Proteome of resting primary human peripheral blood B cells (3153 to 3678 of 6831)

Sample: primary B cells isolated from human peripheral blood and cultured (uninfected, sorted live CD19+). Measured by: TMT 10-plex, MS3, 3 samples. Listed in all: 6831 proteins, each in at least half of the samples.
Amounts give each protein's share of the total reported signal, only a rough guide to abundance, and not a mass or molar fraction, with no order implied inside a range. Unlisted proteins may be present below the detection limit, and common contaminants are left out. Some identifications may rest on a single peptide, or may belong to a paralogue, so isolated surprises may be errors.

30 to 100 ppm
* AAMP Angio-associated migratory cell protein
* ABCB7 Iron-sulfur clusters transporter ABCB7, mitochondrial
* ABCC1 Multidrug resistance-associated protein 1
* ACAD10 Acyl-CoA dehydrogenase family member 10
* ACADSB Short/branched chain specific acyl-CoA dehydrogenase, mitochondrial
* ACSL4 Long-chain-fatty-acid--CoA ligase 4
* ACTR10 Actin-related protein 10
* ACTR8 Actin-related protein 8
* ACYP1 Acylphosphatase-1
* AGAP2 Arf-GAP with GTPase, ANK repeat and PH domain-containing protein 2
* AIMP2 Aminoacyl tRNA synthase complex-interacting multifunctional protein 2
* ALDH2 Aldehyde dehydrogenase, mitochondrial
* ALOX5AP Arachidonate 5-lipoxygenase-activating protein
* ANAPC5 Anaphase-promoting complex subunit 5
* ANO6 Anoctamin-6
* ANTXR2 Anthrax toxin receptor 2
* ANXA1 Annexin A1
* AP2A2 AP-2 complex subunit alpha-2
* APOOL MICOS complex subunit MIC27
* ARF6 ADP-ribosylation factor 6
* ARFIP1 Arfaptin-1
* ARHGAP12 Rho GTPase-activating protein 12
* ARHGAP18 Rho GTPase-activating protein 18
* ARHGAP35 Rho GTPase-activating protein 35
* ARIH2 E3 ubiquitin-protein ligase ARIH2
* ARMC1 Armadillo repeat-containing protein 1
* ARMCX3 Armadillo repeat-containing X-linked protein 3
* ARMT1 Damage-control phosphatase ARMT1
* ATG2B Autophagy-related protein 2 homolog B
* ATP1B3 Sodium/potassium-transporting ATPase subunit beta-3
* ATP5F1E ATP synthase F(1) complex subunit epsilon, mitochondrial
* ATP6V1G1 V-type proton ATPase subunit G 1
* ATXN10 Ataxin-10
* ATXN2 Ataxin-2
* AVL9 Late secretory pathway protein AVL9 homolog
* BAG5 BAG family molecular chaperone regulator 5
* BAG6 Large proline-rich protein BAG6
* BAZ2A Bromodomain adjacent to zinc finger domain protein 2A
* BCAS2 Pre-mRNA-splicing factor SPF27
* BCCIP BRCA2 and CDKN1A-interacting protein
* BCOR BCL-6 corepressor
* BCS1L Mitochondrial chaperone BCS1
* BLK Tyrosine-protein kinase Blk
* BLOC1S1 Biogenesis of lysosome-related organelles complex 1 subunit 1
* BLOC1S4 Biogenesis of lysosome-related organelles complex 1 subunit 4
* BLVRB Flavin reductase (NADPH)
* BORCS5 BLOC-1-related complex subunit 5
* BPHL Serine hydrolase BPHL
* BRCC3 Lys-63-specific deubiquitinase BRCC36
* BRD7 Bromodomain-containing protein 7
* BTN3A3 Butyrophilin subfamily 3 member A3
* C19orf25 UPF0449 protein C19orf25
* C1D Nuclear nucleic acid-binding protein C1D
* C1orf52 UPF0690 protein C1orf52
* C3orf38 Uncharacterized protein C3orf38
* CACTIN Splicing factor Cactin
* CARMIL2 Capping protein, Arp2/3 and myosin-I linker protein 2
* CBL E3 ubiquitin-protein ligase CBL
* CBLB E3 ubiquitin-protein ligase CBL-B
* CBR4 3-oxoacyl-[acyl-carrier-protein] reductase
* CCNK Cyclin-K
* CCNT1 Cyclin-T1
* CD37 Leukocyte antigen CD37
* CDK14 Cyclin-dependent kinase 14
* CDK19 Cyclin-dependent kinase 19
* CELF1 CUGBP Elav-like family member 1
* CEP128 Centrosomal protein of 128 kDa
* CEP131 Centrosomal protein of 131 kDa
* CEP152 Centrosomal protein of 152 kDa
* CEP43 Centrosomal protein 43
* CETN3 Centrin-3
* CFDP1 Craniofacial development protein 1
* CHD6 Chromodomain-helicase-DNA-binding protein 6
* CHMP3 Charged multivesicular body protein 3
* CIAO1 Probable cytosolic iron-sulfur protein assembly protein CIAO1
* CLEC16A Protein CLEC16A
* CLMN Calmin
* CLP1 Polyribonucleotide 5'-hydroxyl-kinase Clp1
* CLPX ATP-dependent clpX-like chaperone, mitochondrial
* CLUH Clustered mitochondria protein homolog
* CMSS1 Protein CMSS1
* CNOT9 CCR4-NOT transcription complex subunit 9
* CNTROB Centrobin
* COG1 Conserved oligomeric Golgi complex subunit 1
* COG4 Conserved oligomeric Golgi complex subunit 4
* COQ3 Ubiquinone biosynthesis O-methyltransferase, mitochondrial
* COQ7 NADPH-dependent 3-demethoxyubiquinone 3-hydroxylase, mitochondrial
* COQ9 Ubiquinone biosynthesis protein COQ9, mitochondrial
* COX7C Cytochrome c oxidase subunit 7C, mitochondrial
* CPPED1 Serine/threonine-protein phosphatase CPPED1
* CPSF2 Cleavage and polyadenylation specificity factor subunit 2
* CSNK1D Casein kinase I isoform delta
* CSNK2A1 Casein kinase II subunit alpha
* CTNNA1 Catenin alpha-1
* CTNND1 Catenin delta-1
* CTPS2 CTP synthase 2
* CUTC Copper homeostasis protein cutC homolog
* CYB5R4 Cytochrome b5 reductase 4
* CYLD Ubiquitin carboxyl-terminal hydrolase CYLD
* DCP1A mRNA-decapping enzyme 1A
* DCP1B mRNA-decapping enzyme 1B
* DCTN5 Dynactin subunit 5
* DCUN1D1 DCN1-like protein 1
* DDX56 Probable ATP-dependent RNA helicase DDX56
* DDX59 Probable ATP-dependent RNA helicase DDX59
* DFFA DNA fragmentation factor subunit alpha
* DFFB DNA fragmentation factor subunit beta
* DGCR8 Microprocessor complex subunit DGCR8
* DGKZ Diacylglycerol kinase zeta
* DHX33 ATP-dependent RNA helicase DHX33
* DMD Dystrophin
* DNAAF5 Dynein axonemal assembly factor 5
* DNMT3A DNA (cytosine-5)-methyltransferase 3A
* DOCK9 Dedicator of cytokinesis protein 9
* DOK3 Docking protein 3
* DST Dystonin
* DSTN Destrin
* DUT Deoxyuridine 5'-triphosphate nucleotidohydrolase, mitochondrial
* DVL2 Segment polarity protein dishevelled homolog DVL-2
* DYNLL1 Dynein light chain 1, cytoplasmic
* DYNLRB1 Dynein light chain roadblock-type 1
* EGLN1 Egl nine homolog 1
* EIF2B2 Translation initiation factor eIF2B subunit beta
* EIF2B3 Translation initiation factor eIF2B subunit gamma
* EIF2D Eukaryotic translation initiation factor 2D
* ELK4 ETS domain-containing protein Elk-4
* ELOB Elongin-B
* EMG1 Ribosomal RNA small subunit methyltransferase NEP1
* EPG5 Ectopic P granules protein 5 homolog
* ERLEC1 Endoplasmic reticulum lectin 1
* ERLIN1 Erlin-1
* ERO1A ERO1-like protein alpha
* ESYT2 Extended synaptotagmin-2
* EXOSC9 Exosome complex component RRP45
* F13A1 Coagulation factor XIII A chain
* FAF1 FAS-associated factor 1
* FAF2 FAS-associated factor 2
* FAM136A Protein FAM136A
* FAM210A Protein FAM210A
* FAM98A Protein FAM98A
* FASTKD5 FAST kinase domain-containing protein 5, mitochondrial
* FDPS Farnesyl pyrophosphate synthase
* FHIP2A FHF complex subunit HOOK interacting protein 2A
* FHOD1 FH1/FH2 domain-containing protein 1
* FNTA Protein farnesyltransferase/geranylgeranyltransferase type-1 subunit alpha
* GAA Lysosomal alpha-glucosidase
* GATB Glutamyl-tRNA(Gln) amidotransferase subunit B, mitochondrial
* GBP3 Guanylate-binding protein 3
* GET4 Golgi to ER traffic protein 4 homolog
* GHDC GH3 domain-containing protein
* GIGYF1 GRB10-interacting GYF protein 1
* GK Glycerol kinase
* GLIPR2 Golgi-associated plant pathogenesis-related protein 1
* GLO1 Lactoylglutathione lyase
* GLTP Glycolipid transfer protein
* GMPPA Mannose-1-phosphate guanylyltransferase regulatory subunit alpha
* GNAS Guanine nucleotide-binding protein G(s) subunit alpha isoforms XLas
* GNG2 Guanine nucleotide-binding protein G(I)/G(S)/G(O) subunit gamma-2
* GNG7 Guanine nucleotide-binding protein G(I)/G(S)/G(O) subunit gamma-7
* GNL3L Guanine nucleotide-binding protein-like 3-like protein
* GNPDA1 Glucosamine-6-phosphate deaminase 1
* GNPDA2 Glucosamine-6-phosphate deaminase 2
* GPATCH11 G patch domain-containing protein 11
* GPRIN1 G protein-regulated inducer of neurite outgrowth 1
* GRAP2 GRB2-related adapter protein 2
* GRSF1 G-rich sequence factor 1
* GSK3A Glycogen synthase kinase-3 alpha
* GSTM4 Glutathione S-transferase Mu 4
* GSTT1 Glutathione S-transferase theta-1
* GTF2H1 General transcription factor IIH subunit 1
* GTF2H2 General transcription factor IIH subunit 2
* GTF3C2 General transcription factor 3C polypeptide 2
* GTF3C3 General transcription factor 3C polypeptide 3
* GUF1 Translation factor GUF1, mitochondrial
* H1-0 Histone H1.0
* HACD3 Very-long-chain (3R)-3-hydroxyacyl-CoA dehydratase 3
* HARS2 Histidine--tRNA ligase, mitochondrial
* HBS1L HBS1-like protein
* HDGFL3 Hepatoma-derived growth factor-related protein 3
* HEBP1 Heme-binding protein 1
* HECA Headcase protein homolog
* HECTD3 E3 ubiquitin-protein ligase HECTD3
* HELZ Probable helicase with zinc finger domain
* HELZ2 3'-5' exoribonuclease HELZ2
* HERC1 Probable E3 ubiquitin-protein ligase HERC1
* HEXB Beta-hexosaminidase subunit beta
* HIF1AN Hypoxia-inducible factor 1-alpha inhibitor
* HLA-DRA HLA class II histocompatibility antigen, DR alpha chain
* HLTF Helicase-like transcription factor
* HMGB3 High mobility group protein B3
* HPF1 Histone PARylation factor 1
* HSCB Iron-sulfur cluster co-chaperone protein HscB
* HSH2D Hematopoietic SH2 domain-containing protein
* IBA57 Iron-sulfur cluster assembly factor IBA57, mitochondrial
* ICAM1 Intercellular adhesion molecule 1
* INPP5K Inositol polyphosphate 5-phosphatase K
* INTS10 Integrator complex subunit 10
* INTS7 Integrator complex subunit 7
* IPO11 Importin-11
* IPO7 Importin-7
* IPO8 Importin-8
* IPO9 Importin-9
* IRF2BP1 Interferon regulatory factor 2-binding protein 1
* IRF4 Interferon regulatory factor 4
* IRF5 Interferon regulatory factor 5
* ITGA4 Integrin alpha-4
* ITGB7 Integrin beta-7
* JADE1 Protein Jade-1
* JADE3 Protein Jade-3
* JUNB Transcription factor JunB
* KANSL3 KAT8 regulatory NSL complex subunit 3
* KDM1B Lysine-specific histone demethylase 2
* KDSR 3-ketodihydrosphingosine reductase
* KICS2 KICSTOR subunit 2
* KLC2 Kinesin light chain 2
* KYAT1 Kynurenine--oxoglutarate transaminase 1
* L3MBTL3 Lethal(3)malignant brain tumor-like protein 3
* LAGE3 EKC/KEOPS complex subunit LAGE3
* LAMP2 Lysosome-associated membrane glycoprotein 2
* LANCL2 LanC-like protein 2
* LCP2 Lymphocyte cytosolic protein 2
* LETM1 Mitochondrial proton/calcium exchanger protein
* LGALS8 Galectin-8
* LGALS9 Galectin-9
* LIPE Hormone-sensitive lipase
* LMBRD2 G-protein coupled receptor-associated protein LMBRD2
* LRRC41 Leucine-rich repeat-containing protein 41
* LRRK2 Leucine-rich repeat serine/threonine-protein kinase 2
* LRSAM1 E3 ubiquitin-protein ligase LRSAM1
* LY9 T-lymphocyte surface antigen Ly-9
* LYPLAL1 Lysophospholipase-like protein 1
* MACO1 Macoilin
* MADD MAP kinase-activating death domain protein
* MAEA E3 ubiquitin-protein transferase MAEA
* MAML1 Mastermind-like protein 1
* MAP3K1 Mitogen-activated protein kinase kinase kinase 1
* MAPKAP1 Target of rapamycin complex 2 subunit MAPKAP1
* MAT2A S-adenosylmethionine synthase isoform type-2
* MAVS Mitochondrial antiviral-signaling protein
* MAX Protein max
* MCUR1 Mitochondrial calcium uniporter regulator 1
* MDM4 Protein Mdm4
* MDP1 Magnesium-dependent phosphatase 1
* MEMO1 Protein MEMO1
* METTL13 eEF1A lysine and N-terminal methyltransferase
* METTL16 RNA N(6)-adenosine-methyltransferase METTL16
* METTL26 Methyltransferase-like 26
* MFN1 Mitofusin-1
* MFN2 Mitofusin-2
* MIEF1 Mitochondrial dynamics protein MIEF1
* MINK1 Misshapen-like kinase 1
* MIPEP Mitochondrial intermediate peptidase
* MIS12 Protein MIS12 homolog
* MNT Max-binding protein MNT
* MPEG1 Macrophage-expressed gene 1 protein
* MPHOSPH10 U3 small nucleolar ribonucleoprotein protein MPP10
* MPHOSPH8 M-phase phosphoprotein 8
* MRM1 rRNA methyltransferase 1, mitochondrial
* MROH1 Maestro heat-like repeat-containing protein family member 1
* MRPL15 Large ribosomal subunit protein uL15m
* MRPL24 Large ribosomal subunit protein uL24m
* MRPL32 Large ribosomal subunit protein bL32m
* MRPL38 Large ribosomal subunit protein mL38
* MRPL39 Large ribosomal subunit protein mL39
* MRPL58 Large ribosomal subunit protein mL62
* MRPL9 Large ribosomal subunit protein bL9m
* MRPS23 Small ribosomal subunit protein mS23
* MRPS31 Small ribosomal subunit protein mS31
* MRPS5 Small ribosomal subunit protein uS5m
* MRRF Ribosome-recycling factor, mitochondrial
* MRTFB Myocardin-related transcription factor B
* MSI2 RNA-binding protein Musashi homolog 2
* MTG1 Mitochondrial ribosome-associated GTPase 1
* MTX1 Metaxin-1
* MVD Diphosphomevalonate decarboxylase
* MYO9A Unconventional myosin-IXa
* NAA16 N-alpha-acetyltransferase 16, NatA auxiliary subunit
* NADSYN1 Glutamine-dependent NAD(+) synthetase
* NAPA Alpha-soluble NSF attachment protein
* NAXE NAD(P)H-hydrate epimerase
* NCF2 Neutrophil cytosol factor 2
* NCLN BOS complex subunit NCLN
* NDE1 Nuclear distribution protein nudE homolog 1
* NDUFA6 NADH dehydrogenase [ubiquinone] 1 alpha subcomplex subunit 6
* NDUFAF7 Protein arginine methyltransferase NDUFAF7, mitochondrial
* NDUFB11 NADH dehydrogenase [ubiquinone] 1 beta subcomplex subunit 11, mitochondrial
* NDUFB3 NADH dehydrogenase [ubiquinone] 1 beta subcomplex subunit 3
* NDUFB8 NADH dehydrogenase [ubiquinone] 1 beta subcomplex subunit 8, mitochondrial
* NDUFC1 NADH dehydrogenase [ubiquinone] 1 subunit C1, mitochondrial
* NDUFS3 NADH dehydrogenase [ubiquinone] iron-sulfur protein 3, mitochondrial
* NEMP1 Nuclear envelope integral membrane protein 1
* NFKBIB NF-kappa-B inhibitor beta
* NFYA Nuclear transcription factor Y subunit alpha
* NKIRAS2 NF-kappa-B inhibitor-interacting Ras-like protein 2
* NMD3 60S ribosomal export protein NMD3
* NOL7 U3 small nucleolar RNA-associated protein NOL7
* NPC2 NPC intracellular cholesterol transporter 2
* NRAS GTPase NRas
* NRDE2 Nuclear exosome regulator NRDE2
* NSDHL Sterol-4-alpha-carboxylate 3-dehydrogenase, decarboxylating
* NUBPL Iron-sulfur cluster transfer protein NUBPL
* NUDCD1 NudC domain-containing protein 1
* NUDT4 Diphosphoinositol polyphosphate phosphohydrolase 2
* NUP62 Nuclear pore glycoprotein p62
* NUP85 Nuclear pore complex protein Nup85
* ODR4 Protein odr-4 homolog
* ORC5 Origin recognition complex subunit 5
* OSGEP tRNA N6-adenosine threonylcarbamoyltransferase
* PAAF1 Proteasomal ATPase-associated factor 1
* PAFAH1B3 Platelet-activating factor acetylhydrolase IB subunit alpha1
* PAICS Bifunctional phosphoribosylaminoimidazole carboxylase/phosphoribosylaminoimidazole succinocarboxamide synthetase
* PAK1 Serine/threonine-protein kinase PAK 1
* PARP9 Protein mono-ADP-ribosyltransferase PARP9
* PAWR PRKC apoptosis WT1 regulator protein
* PAXIP1 PAX-interacting protein 1
* PCYT2 Ethanolamine-phosphate cytidylyltransferase
* PDCD5 Programmed cell death protein 5
* PDE4DIP Myomegalin
* PDPK1 3-phosphoinositide-dependent protein kinase 1
* PDXDC1 Pyridoxal-dependent decarboxylase domain-containing protein 1
* PDXK Pyridoxal kinase
* PELO Protein pelota homolog
* PEX11B Peroxisomal membrane protein 11B
* PEX19 Peroxisomal biogenesis factor 19
* PFDN1 Prefoldin subunit 1
* PFDN2 Prefoldin subunit 2
* PGP Glycerol-3-phosphate phosphatase
* PHC1 Polyhomeotic-like protein 1
* PHF10 PHD finger protein 10
* PHF23 PHD finger protein 23
* PHF8 Histone lysine demethylase PHF8
* PI4K2A Phosphatidylinositol 4-kinase type 2-alpha
* PIK3CB Phosphatidylinositol 4,5-bisphosphate 3-kinase catalytic subunit beta isoform
* PIP5K1A Phosphatidylinositol 4-phosphate 5-kinase type-1 alpha
* PITHD1 PITH domain-containing protein 1
* PLBD2 Putative phospholipase B-like 2
* PLCG1 1-phosphatidylinositol 4,5-bisphosphate phosphodiesterase gamma-1
* PLEKHG2 Pleckstrin homology domain-containing family G member 2
* PLEKHM2 Pleckstrin homology domain-containing family M member 2
* POLG DNA polymerase subunit gamma-1
* POLK DNA polymerase kappa
* POLR3C DNA-directed RNA polymerase III subunit RPC3
* POM121C Nuclear envelope pore membrane protein POM 121C
* PPM1F Protein phosphatase 1F
* PPOX Protoporphyrinogen oxidase
* PPP1CB Serine/threonine-protein phosphatase PP1-beta catalytic subunit
* PPP1R14A Protein phosphatase 1 regulatory subunit 14A
* PPP2R5A Serine/threonine-protein phosphatase 2A 56 kDa regulatory subunit alpha isoform
* PPP4R1 Serine/threonine-protein phosphatase 4 regulatory subunit 1
* PPP4R3B Serine/threonine-protein phosphatase 4 regulatory subunit 3B
* PRAG1 Inactive tyrosine-protein kinase PRAG1
* PRDX5 Peroxiredoxin-5, mitochondrial
* PRKAG1 5'-AMP-activated protein kinase subunit gamma-1
* PRKAR1B cAMP-dependent protein kinase type I-beta regulatory subunit
* PRKRA Interferon-inducible double-stranded RNA-dependent protein kinase activator A
* PRMT9 Protein arginine N-methyltransferase 9
* PRPF38A Pre-mRNA-splicing factor 38A
* PSMB4 Proteasome subunit beta type-4
* PSMB9 Proteasome subunit beta type-9
* PTPN22 Tyrosine-protein phosphatase non-receptor type 22
* PTPN7 Tyrosine-protein phosphatase non-receptor type 7
* PUDP Pseudouridine-5'-phosphatase
* PURB Transcriptional regulator protein Pur-beta
* PYCR3 Pyrroline-5-carboxylate reductase 3
* QTRT1 Queuine tRNA-ribosyltransferase catalytic subunit 1
* RAB2B Ras-related protein Rab-2B
* RAB5C Ras-related protein Rab-5C
* RAB8B Ras-related protein Rab-8B
* RAC2 Ras-related C3 botulinum toxin substrate 2
* RAD1 Cell cycle checkpoint protein RAD1
* RAD17 Cell cycle checkpoint protein RAD17
* RALA Ras-related protein Ral-A
* RALGAPA2 Ral GTPase-activating protein subunit alpha-2
* RAP1A Ras-related protein Rap-1A
* RAP2B Ras-related protein Rap-2b
* RARS2 Probable arginine--tRNA ligase, mitochondrial
* RCL1 RNA 3'-terminal phosphate cyclase-like protein
* RCOR3 REST corepressor 3
* RECQL5 ATP-dependent DNA helicase Q5
* RENBP N-acylglucosamine 2-epimerase
* RERE Arginine-glutamic acid dipeptide repeats protein
* RFC2 Replication factor C subunit 2
* RFC5 Replication factor C subunit 5
* RGS3 Regulator of G-protein signaling 3
* RHBDF2 Inactive rhomboid protein 2
* RHOF Rho-related GTP-binding protein RhoF
* RHOG Rho-related GTP-binding protein RhoG
* RIOK3 Serine/threonine-protein kinase RIO3
* RIPK2 Receptor-interacting serine/threonine-protein kinase 2
* RIPK3 Receptor-interacting serine/threonine-protein kinase 3
* RMDN1 Regulator of microtubule dynamics protein 1
* RMDN2 Regulator of microtubule dynamics protein 2
* RNF168 E3 ubiquitin-protein ligase RNF168
* RPE Ribulose-phosphate 3-epimerase
* RPRD1A Regulation of nuclear pre-mRNA domain-containing protein 1A
* RPS12 Small ribosomal subunit protein eS12
* RPS14 Small ribosomal subunit protein uS11
* RRAGD Ras-related GTP-binding protein D
* RRP15 RRP15-like protein
* RYBP RING1 and YY1-binding protein
* SAR1B Small COPII coat GTPase SAR1B
* SARAF Store-operated calcium entry-associated regulatory factor
* SCAMP1 Secretory carrier-associated membrane protein 1
* SCAMP2 Secretory carrier-associated membrane protein 2
* SCYL1 N-terminal kinase-like protein
* SDF2L1 Stromal cell-derived factor 2-like protein 1
* SEC61A1 Protein transport protein Sec61 subunit alpha isoform 1
* SEL1L Protein sel-1 homolog 1
* SELENOH Selenoprotein H
* SELENOO Protein adenylyltransferase SelO, mitochondrial
* SELL L-selectin
* SEMA4B Semaphorin-4B
* SEMA4D Semaphorin-4D
* SEPTIN8 Septin-8
* SGSH N-sulphoglucosamine sulphohydrolase
* SGTA Small glutamine-rich tetratricopeptide repeat-containing protein alpha
* SHC1 SHC-transforming protein 1
* SIK3 Serine/threonine-protein kinase SIK3
* SKIC8 Superkiller complex protein 8
* SLC25A46 Mitochondrial outer membrane protein SLC25A46
* SLC4A2 Anion exchange protein 2
* SLIRP SRA stem-loop-interacting RNA-binding protein, mitochondrial
* SMAD2 Mothers against decapentaplegic homolog 2
* SMG6 Telomerase-binding protein EST1A
* SNIP1 Smad nuclear-interacting protein 1
* SNTB1 Beta-1-syntrophin
* SNX12 Sorting nexin-12
* SNX27 Sorting nexin-27
* SOS1 Son of sevenless homolog 1
* SRF Serum response factor
* SRPRB Signal recognition particle receptor subunit beta
* STARD7 StAR-related lipid transfer protein 7, mitochondrial
* STAT2 Signal transducer and activator of transcription 2
* STIM2 Stromal interaction molecule 2
* STK3 Serine/threonine-protein kinase 3
* STMN1 Stathmin
* STUB1 E3 ubiquitin-protein ligase CHIP
* STX18 Syntaxin-18
* SUMO3 Small ubiquitin-related modifier 3
* SURF1 Surfeit locus protein 1
* SYNGR2 Synaptogyrin-2
* TADA3 Transcriptional adapter 3
* TAF11 Transcription initiation factor TFIID subunit 11
* TAF6L TAF6-like RNA polymerase II p300/CBP-associated factor-associated factor 65 kDa subunit 6L
* TAOK1 Serine/threonine-protein kinase TAO1
* TARS2 Threonine--tRNA ligase, mitochondrial
* TBC1D2B TBC1 domain family member 2B
* TBCE Tubulin-specific chaperone E
* TBL2 Transducin beta-like protein 2
* TCEAL4 Transcription elongation factor A protein-like 4
* TENT4B Terminal nucleotidyltransferase 4B
* TEX10 Testis-expressed protein 10
* TGM2 Protein-glutamine gamma-glutamyltransferase 2
* THAP4 Peroxynitrite isomerase THAP4
* THOC3 THO complex subunit 3
* THUMPD3 tRNA (guanine(6)-N(2))-methyltransferase THUMP3
* TIMM21 Mitochondrial import inner membrane translocase subunit Tim21
* TIMM50 Mitochondrial import inner membrane translocase subunit TIM50
* TIMM8A Mitochondrial import inner membrane translocase subunit Tim8 A
* TLK1 Serine/threonine-protein kinase tousled-like 1
* TM9SF2 Transmembrane 9 superfamily member 2
* TMEM11 Transmembrane protein 11, mitochondrial
* TMEM126A Transmembrane protein 126A
* TNPO2 Transportin-2
* TOE1 Target of EGR1 protein 1
* TOLLIP Toll-interacting protein
* TOM1 Target of Myb1 membrane trafficking protein
* TPM1 Tropomyosin 1 (Alpha), isoform CRA_m
* TRAF2 TNF receptor-associated factor 2
* TRAPPC6B Trafficking protein particle complex subunit 6B
* TRIM4 E3 ubiquitin-protein ligase TRIM4
* TRIM5 Tripartite motif-containing protein 5
* TRIP4 Activating signal cointegrator 1
* TRMT13 tRNA:m(4)X modification enzyme TRM13 homolog
* TRNAU1AP tRNA selenocysteine 1-associated protein 1
* TSC22D4 TSC22 domain family protein 4
* TSFM Elongation factor Ts, mitochondrial
* TTC33 Tetratricopeptide repeat protein 33
* TTF1 Transcription termination factor 1
* TTF2 Transcription termination factor 2
* TTLL12 Tubulin--tyrosine ligase-like protein 12
* UBA3 NEDD8-activating enzyme E1 catalytic subunit
* UBA5 Ubiquitin-like modifier-activating enzyme 5
* UBE2G1 Ubiquitin-conjugating enzyme E2 G1
* UBE2K Ubiquitin-conjugating enzyme E2 K
* UBE4A Ubiquitin conjugation factor E4 A
* UCHL5 Ubiquitin carboxyl-terminal hydrolase isozyme L5
* UFC1 Ubiquitin-fold modifier-conjugating enzyme 1
* UMAD1 UBAP1-MVB12-associated (UMA)-domain containing protein 1
* USF2 Upstream stimulatory factor 2
* VAMP2 Vesicle-associated membrane protein 2
* VAMP8 Vesicle-associated membrane protein 8
* VARS2 Valine--tRNA ligase, mitochondrial
* VDAC3 Non-selective voltage-gated ion channel VDAC3
* VPS13D Intermembrane lipid transfer protein VPS13D
* VPS33B Vacuolar protein sorting-associated protein 33B
* VPS41 Vacuolar protein sorting-associated protein 41 homolog
* VPS4A Vacuolar protein sorting-associated protein 4A
* VPS72 Vacuolar protein sorting-associated protein 72 homolog
* VTI1B Vesicle transport through interaction with t-SNAREs homolog 1B
* WARS2 Tryptophan--tRNA ligase, mitochondrial
* WDR26 WD repeat-containing protein 26
* WDR75 WD repeat-containing protein 75
* WDR89 WD repeat-containing protein 89
* WWC3 Protein WWC3
* XPOT Exportin-T
* YBX3 Y-box-binding protein 3
* YJU2 Splicing factor YJU2
* YME1L1 ATP-dependent zinc metalloprotease YME1L1
* YTHDF2 YTH domain-containing family protein 2
* YTHDF3 YTH domain-containing family protein 3
* ZBED1 E3 SUMO-protein ligase ZBED1
* ZBTB33 Transcriptional regulator Kaiso
* ZBTB38 Zinc finger and BTB domain-containing protein 38
* ZC3H8 Zinc finger CCCH domain-containing protein 8
* ZCCHC9 Zinc finger CCHC domain-containing protein 9
* ZFP36L2 mRNA decay activator protein ZFP36L2
* ZFP64 Zinc finger protein 64
* ZFYVE16 Zinc finger FYVE domain-containing protein 16
* ZGPAT Zinc finger CCCH-type with G patch domain-containing protein
* ZNF280D Zinc finger protein 280D
* ZNF281 Zinc finger protein 281
* ZNF407 Zinc finger protein 407
* ZNF414 Zinc finger protein 414
* ZNF865 Zinc finger protein 865
* ZNHIT6 Box C/D snoRNA protein 1